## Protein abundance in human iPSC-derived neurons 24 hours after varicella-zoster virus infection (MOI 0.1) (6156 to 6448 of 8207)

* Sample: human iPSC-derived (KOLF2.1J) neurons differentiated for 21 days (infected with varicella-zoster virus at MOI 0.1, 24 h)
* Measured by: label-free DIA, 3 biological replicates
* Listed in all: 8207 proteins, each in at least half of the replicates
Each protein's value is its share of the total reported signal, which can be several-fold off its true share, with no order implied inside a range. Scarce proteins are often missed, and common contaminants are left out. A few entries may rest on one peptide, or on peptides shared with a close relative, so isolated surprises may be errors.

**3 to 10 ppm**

| gene | description |
| --- | --- |
| ABCB6 | ATP-binding cassette sub-family B member 6 |
| ACTB | Actin, cytoplasmic 1 |
| ACTR8 | Actin-related protein 8 |
| ADAM19 | Disintegrin and metalloproteinase domain-containing protein 19 |
| ADCK5 | Uncharacterized aarF domain-containing protein kinase 5 |
| ADCY2 | Adenylate cyclase type 2 |
| ADCYAP1R1 | Pituitary adenylate cyclase-activating polypeptide type I receptor |
| ADGRA1 | Adhesion G protein-coupled receptor A1 |
| ADI1 | Acireductone dioxygenase |
| ANXA11 | Annexin A11 |
| APBB2 | Amyloid beta precursor protein binding family B member 2 |
| APTX | Aprataxin |
| ARHGAP28 | Rho GTPase-activating protein 28 |
| ARL6IP6 | ADP-ribosylation factor-like protein 6-interacting protein 6 |
| ATM | Serine-protein kinase ATM |
| ATRNL1 | Attractin-like protein 1 |
| AZI2 | 5-azacytidine-induced protein 2 |
| BAG4 | BAG family molecular chaperone regulator 4 |
| BAZ2A | Bromodomain adjacent to zinc finger domain protein 2A |
| BMP3 | Bone morphogenetic protein 3 |
| BNIP3L | BCL2/adenovirus E1B 19 kDa protein-interacting protein 3-like |
| C1orf43 | Protein C1orf43 |
| C5orf24 | UPF0461 protein C5orf24 |
| CAAP1 | Caspase activity and apoptosis inhibitor 1 |
| CACNA1H | Voltage-dependent T-type calcium channel subunit alpha-1H |
| CAPN10 | Calpain-10 |
| CCDC86 | Coiled-coil domain-containing protein 86 |
| CCNH | Cyclin-H |
| CCNL1 | Cyclin-L1 |
| CHAC2 | Glutathione-specific gamma-glutamylcyclotransferase 2 |
| CHD1 | Chromodomain-helicase-DNA-binding protein 1 |
| CHPF2 | Chondroitin sulfate glucuronyltransferase |
| CHST10 | Carbohydrate sulfotransferase 10 |
| CHST15 | Carbohydrate sulfotransferase 15 |
| CHSY1 | Chondroitin sulfate synthase 1 |
| COX16 | Cytochrome c oxidase assembly protein COX16 homolog, mitochondrial |
| CRIPT | Cysteine-rich PDZ-binding protein |
| CRLF3 | Cytokine receptor-like factor 3 |
| CRPPA | D-ribitol-5-phosphate cytidylyltransferase |
| CRTAP | Cartilage-associated protein |
| CSRP2 | Cysteine and glycine-rich protein 2 |
| CSTF2 | Cleavage stimulation factor subunit 2 |
| CWC15 | Spliceosome-associated protein CWC15 homolog |
| CYP2S1 | Cytochrome P450 2S1 |
| CYP2U1 | Cytochrome P450 2U1 |
| CYP7B1 | Cytochrome P450 7B1 |
| DAXX | Death domain-associated protein 6 |
| DCAF11 | DDB1- and CUL4-associated factor 11 |
| DDX19B | ATP-dependent RNA helicase DDX19B |
| DDX25 | ATP-dependent RNA helicase DDX25 |
| DEF8 | Differentially expressed in FDCP 8 homolog |
| DENND1B | DENN domain-containing protein 1B |
| DENND4A | C-myc promoter-binding protein |
| DEPDC5 | GATOR1 complex protein DEPDC5 |
| DFFB | DNA fragmentation factor subunit beta |
| DGKI | Diacylglycerol kinase iota |
| DPM3 | Dolichol-phosphate mannosyltransferase subunit 3 |
| ECD | Protein ecdysoneless homolog |
| ECHDC3 | Enoyl-CoA hydratase domain-containing protein 3, mitochondrial |
| EFCAB7 | EF-hand calcium-binding domain-containing protein 7 |
| EFNB1 | Ephrin-B1 |
| EGFLAM | Pikachurin |
| ELP5 | Elongator complex protein 5 |
| ENTPD5 | Nucleoside diphosphate phosphatase ENTPD5 |
| EPC1 | Enhancer of polycomb homolog 1 |
| ESRRG | Estrogen-related receptor gamma |
| ETNK2 | Ethanolamine kinase 2 |
| EYA3 | Protein phosphatase EYA3 |
| F13A1 | Coagulation factor XIII A chain |
| FAM118A | Protein FAM118A |
| FBXO6 | F-box only protein 6 |
| FBXW8 | F-box/WD repeat-containing protein 8 |
| FCHO2 | F-BAR domain only protein 2 |
| FCSK | L-fucose kinase |
| FHOD3 | FH1/FH2 domain-containing protein 3 |
| FIGNL2 | Fidgetin-like protein 2 |
| FNIP1/FNIP2 | Folliculin-interacting protein 1 |
| FTSJ1 | tRNA (cytidine(32)/guanosine(34)-2'-O)-methyltransferase |
| GATAD1 | GATA zinc finger domain-containing protein 1 |
| GEMIN8 | Gem-associated protein 8 |
| GFRA2 | GDNF family receptor alpha-2 |
| GMEB2/GMEB1 | Glucocorticoid modulatory element-binding protein 2 |
| GPATCH11 | G patch domain-containing protein 11 |
| GPATCH8 | G patch domain-containing protein 8 |
| GPN2 | GPN-loop GTPase 2 |
| GPN3 | GPN-loop GTPase 3 |
| GSKIP | GSK3B-interacting protein |
| GTF2A1 | Transcription initiation factor IIA subunit 1 |
| GTF2H1 | General transcription factor IIH subunit 1 |
| GTF2H2/GTF2H2C | General transcription factor IIH subunit 2 |
| GTF2H3 | General transcription factor IIH subunit 3 |
| GTF2H4 | General transcription factor IIH subunit 4 |
| H6PD | GDH/6PGL endoplasmic bifunctional protein |
| HCN1 | Potassium/sodium hyperpolarization-activated cyclic nucleotide-gated channel 1 |
| HIGD2A | HIG1 domain family member 2A, mitochondrial |
| HNF1B/HNF1A/HMBOX1 | Hepatocyte nuclear factor 1-beta |
| HOMER2 | Homer protein homolog 2 |
| HOOK1 | Protein Hook homolog 1 |
| HSD17B2 | 17-beta-hydroxysteroid dehydrogenase type 2 |
| HSPB1 | Heat shock protein beta-1 |
| HUS1 | Checkpoint protein HUS1 |
| HYI | Putative hydroxypyruvate isomerase |
| IFT81 | Intraflagellar transport protein 81 homolog |
| IKBIP | Inhibitor of nuclear factor kappa-B kinase-interacting protein |
| IL18R1 | Interleukin-18 receptor 1 |
| ING4/ING5 | Inhibitor of growth protein 4 |
| INPP5E | Phosphatidylinositol polyphosphate 5-phosphatase type IV |
| INPPL1 | Phosphatidylinositol 3,4,5-trisphosphate 5-phosphatase 2 |
| INTS14 | Integrator complex subunit 14 |
| ITFG2 | KICSTOR complex protein ITFG2 |
| ITPRIP | Inositol 1,4,5-trisphosphate receptor-interacting protein |
| JAK1 | Tyrosine-protein kinase JAK1 |
| KCNAB1 | Voltage-gated potassium channel subunit beta-1 |
| KCNB1 | Potassium voltage-gated channel subfamily B member 1 |
| KCNN3 | Small conductance calcium-activated potassium channel protein 3 |
| KHNYN | Protein KHNYN |
| KLHDC10 | Kelch domain-containing protein 10 |
| KLHDC2 | Kelch domain-containing protein 2 |
| KLHDC4 | Kelch domain-containing protein 4 |
| KMT2D | Histone-lysine N-methyltransferase 2D |
| LAMTOR4 | Ragulator complex protein LAMTOR4 |
| LARGE1 | Xylosyl- and glucuronyltransferase LARGE1 |
| LPAR2 | Lysophosphatidic acid receptor 2 |
| LRIG2 | Leucine-rich repeats and immunoglobulin-like domains protein 2 |
| LRRC28 | Leucine-rich repeat-containing protein 28 |
| LRRC4C | Leucine-rich repeat-containing protein 4C |
| LYPD1 | Ly6/PLAUR domain-containing protein 1 |
| MAB21L1/MAB21L2 | Putative nucleotidyltransferase MAB21L1 |
| MAFF | Transcription factor MafF |
| MAGEE1 | Melanoma-associated antigen E1 |
| MAP2K3 | Dual specificity mitogen-activated protein kinase kinase 3 |
| MAP3K3 | Mitogen-activated protein kinase kinase kinase 3 |
| MAPKAP1 | Target of rapamycin complex 2 subunit MAPKAP1 |
| MARCHF6 | E3 ubiquitin-protein ligase MARCHF6 |
| MCM6 | DNA replication licensing factor MCM6 |
| METTL15 | 12S rRNA N(4)-cytidine methyltransferase METTL15 |
| MFHAS1 | Malignant fibrous histiocytoma-amplified sequence 1 |
| MGME1 | Mitochondrial genome maintenance exonuclease 1 |
| MIA2/CTAGE1 | Melanoma inhibitory activity protein 2 |
| MICU2 | Calcium uptake protein 2, mitochondrial |
| MINAR1 | Major intrinsically disordered Notch2-binding receptor 1 |
| MKRN1 | E3 ubiquitin-protein ligase makorin-1 |
| MMP17 | Matrix metalloproteinase-17 |
| MOB3B | MOB kinase activator 3B |
| MRFAP1 | MORF4 family-associated protein 1 |
| MRM1 | rRNA methyltransferase 1, mitochondrial |
| MRPL42 | Large ribosomal subunit protein mL42 |
| MRPL50 | Large ribosomal subunit protein mL50 |
| MTMR4 | Phosphatidylinositol-3,5-bisphosphate 3-phosphatase MTMR4 |
| MTRF1L | Peptide chain release factor 1-like, mitochondrial |
| MTURN | Maturin |
| NANOS1 | Nanos homolog 1 |
| NAPEPLD | N-acyl-phosphatidylethanolamine-hydrolyzing phospholipase D |
| NARF | Nuclear prelamin A recognition factor |
| NCOR1 | Nuclear receptor corepressor 1 |
| NDFIP1 | NEDD4 family-interacting protein 1 |
| NDST1 | Bifunctional heparan sulfate N-deacetylase/N-sulfotransferase 1 |
| NELL1 | Protein kinase C-binding protein NELL1 |
| NFATC2IP | NFATC2-interacting protein |
| NFKBIE | NF-kappa-B inhibitor epsilon |
| NFX1 | Transcriptional repressor NF-X1 |
| NOP53 | Ribosome biogenesis protein NOP53 |
| NSMCE3 | Non-structural maintenance of chromosomes element 3 homolog |
| NUAK1 | NUAK family SNF1-like kinase 1 |
| NUB1 | NEDD8 ultimate buster 1 |
| NUCB2 | Nucleobindin-2 |
| NUDT12 | NAD-capped RNA hydrolase NUDT12 |
| NUDT8 | Mitochondrial coenzyme A diphosphatase NUDT8 |
| NWD2 | NACHT and WD repeat domain-containing protein 2 |
| OBI1 | ORC ubiquitin ligase 1 |
| OBSL1 | Obscurin-like protein 1 |
| OGFOD3 | 2-oxoglutarate and iron-dependent oxygenase domain-containing protein 3 |
| OTUD7B | OTU domain-containing protein 7B |
| P4HA2 | Prolyl 4-hydroxylase subunit alpha-2 |
| PAN2 | PAN2-PAN3 deadenylation complex catalytic subunit PAN2 |
| PCDH8 | Protocadherin-8 |
| PCDHA4 | Protocadherin alpha-4 |
| PCF11 | Pre-mRNA cleavage complex 2 protein Pcf11 |
| PCMTD1 | Protein-L-isoaspartate O-methyltransferase domain-containing protein 1 |
| PCSK1N | ProSAAS |
| PDE1C | Dual specificity calcium/calmodulin-dependent 3',5'-cyclic nucleotide phosphodiesterase 1C |
| PDF | Peptide deformylase, mitochondrial |
| PDLIM4 | PDZ and LIM domain protein 4 |
| PIGA | Phosphatidylinositol N-acetylglucosaminyltransferase subunit A |
| PIK3R3 | Phosphatidylinositol 3-kinase regulatory subunit gamma |
| PIP5K1A | Phosphatidylinositol 4-phosphate 5-kinase type-1 alpha |
| PIP5KL1 | Phosphatidylinositol 4-phosphate 5-kinase-like protein 1 |
| PJA1 | E3 ubiquitin-protein ligase Praja-1 |
| PLEKHF1 | Pleckstrin homology domain-containing family F member 1 |
| PLPP1 | Phospholipid phosphatase 1 |
| PLTP | Phospholipid transfer protein |
| PMS2 | Mismatch repair endonuclease PMS2 |
| PNMA8C | Paraneoplastic antigen-like protein 8C |
| POLR2K | DNA-directed RNA polymerases I, II, and III subunit RPABC4 |
| POU2F1 | POU domain, class 2, transcription factor 1 |
| PPAN | Suppressor of SWI4 1 homolog |
| PRKG2 | cGMP-dependent protein kinase 2 |
| PRMT3 | Protein arginine N-methyltransferase 3 |
| PRPF18 | Pre-mRNA-splicing factor 18 |
| PRR12 | Proline-rich protein 12 |
| R3HDM2 | R3H domain-containing protein 2 |
| RAB13 | Ras-related protein Rab-13 |
| RAB43 | Ras-related protein Rab-43 |
| RAD9A | Cell cycle checkpoint control protein RAD9A |
| RALGPS1 | Ras-specific guanine nucleotide-releasing factor RalGPS1 |
| RASSF5 | Ras association domain-containing protein 5 |
| RAVER1 | Ribonucleoprotein PTB-binding 1 |
| RBCK1 | RanBP-type and C3HC4-type zinc finger-containing protein 1 |
| RBPJL/RBPJ | Recombining binding protein suppressor of hairless-like protein |
| RC3H2 | Roquin-2 |
| RCCD1 | RCC1 domain-containing protein 1 |
| RGMB | Repulsive guidance molecule B |
| RIMKLB | Beta-citrylglutamate synthase B |
| RNASEH2A | Ribonuclease H2 subunit A |
| RNF130 | E3 ubiquitin-protein ligase RNF130 |
| RNF149 | E3 ubiquitin-protein ligase RNF149 |
| RNFT2 | E3 ubiquitin-protein ligase RNFT2 |
| RRAGB | Ras-related GTP-binding protein B |
| RRP15 | RRP15-like protein |
| RRP7A | Ribosomal RNA-processing protein 7 homolog A |
| SELENOO | Protein adenylyltransferase SelO, mitochondrial |
| SETD9 | SET domain-containing protein 9 |
| SHFL | Shiftless antiviral inhibitor of ribosomal frameshifting protein |
| SLC24A3 | Sodium/potassium/calcium exchanger 3 |
| SLC2A6 | Solute carrier family 2, facilitated glucose transporter member 6 |
| SLC35A1 | CMP-sialic acid transporter |
| SLC35C1 | GDP-fucose transporter 1 |
| SLC37A4 | Glucose-6-phosphate exchanger SLC37A4 |
| SLC39A11 | Zinc transporter ZIP11 |
| SLC6A15 | Sodium-dependent neutral amino acid transporter B(0)AT2 |
| SMIM11 | Small integral membrane protein 11 |
| SPRY2 | Protein sprouty homolog 2 |
| STAT2 | Signal transducer and activator of transcription 2 |
| STX10 | Syntaxin-10 |
| SUDS3 | Sin3 histone deacetylase corepressor complex component SDS3 |
| SUFU | Suppressor of fused homolog |
| SUMO3 | Small ubiquitin-related modifier 3 |
| SUPT3H | Transcription initiation protein SPT3 homolog |
| SWAP70 | Switch-associated protein 70 |
| SYBU | Syntabulin |
| SYK | Tyrosine-protein kinase SYK |
| SYS1 | Protein SYS1 homolog |
| SYT4 | Synaptotagmin-4 |
| TBC1D20 | TBC1 domain family member 20 |
| TCN2 | Transcobalamin-2 |
| TFB2M | Dimethyladenosine transferase 2, mitochondrial |
| THAP11 | THAP domain-containing protein 11 |
| THAP12 | 52 kDa repressor of the inhibitor of the protein kinase |
| THBS4 | Thrombospondin-4 |
| TIMM10 | Mitochondrial import inner membrane translocase subunit Tim10 |
| TMEM120B | Transmembrane protein 120B |
| TMEM131 | Transmembrane protein 131 |
| TMEM151B | Transmembrane protein 151B |
| TMEM178A | Transmembrane protein 178A |
| TMEM50A | Transmembrane protein 50A |
| TMEM59L | Transmembrane protein 59-like |
| TMEM74B | Transmembrane protein 74B |
| TNFRSF21 | Tumor necrosis factor receptor superfamily member 21 |
| TOE1 | Target of EGR1 protein 1 |
| TOR1B | Torsin-1B |
| TP53BP2 | Apoptosis-stimulating of p53 protein 2 |
| TRABD | TraB domain-containing protein |
| TRAM1 | Translocating chain-associated membrane protein 1 |
| TSPYL1 | Testis-specific Y-encoded-like protein 1 |
| TSSC4 | U5 small nuclear ribonucleoprotein TSSC4 |
| TTC38 | Tetratricopeptide repeat protein 38 |
| TVP23C/TVP23B | Golgi apparatus membrane protein TVP23 homolog C |
| UAP1L1 | UDP-N-acetylhexosamine pyrophosphorylase-like protein 1 |
| UBE2G2 | Ubiquitin-conjugating enzyme E2 G2 |
| URB1 | Nucleolar pre-ribosomal-associated protein 1 |
| USP30 | Ubiquitin carboxyl-terminal hydrolase 30 |
| VAMP4 | Vesicle-associated membrane protein 4 |
| VLDLR | Very low-density lipoprotein receptor |
| VMA22 | Vacuolar ATPase assembly protein VMA22 |
| VPS37C | Vacuolar protein sorting-associated protein 37C |
| VWA8 | von Willebrand factor A domain-containing protein 8 |
| WASHC2C | WASH complex subunit 2C |
| WDR73 | Integrator complex assembly factor WDR73 |
| WDR89 | WD repeat-containing protein 89 |
| WDTC1 | WD and tetratricopeptide repeats protein 1 |
| WWOX | WW domain-containing oxidoreductase |
| ZC3H12C | Probable ribonuclease ZC3H12C |
| ZDHHC6 | Palmitoyltransferase ZDHHC6 |
| ZFAND6 | AN1-type zinc finger protein 6 |
| ZFP30 | Zinc finger protein 30 homolog |
| ZFYVE27 | Protrudin |
| ZGPAT | Zinc finger CCCH-type with G patch domain-containing protein |
| ZNF136/ZNF433/ZNF778/… | Zinc finger protein 136 |
| ZNF281 | Zinc finger protein 281 |
| ZNF324/ZNF324B | Zinc finger protein 324A |
| ZNF330 | Zinc finger protein 330 |
| ZNF48 | Zinc finger protein 48 |
| ZNF830 | Zinc finger protein 830 |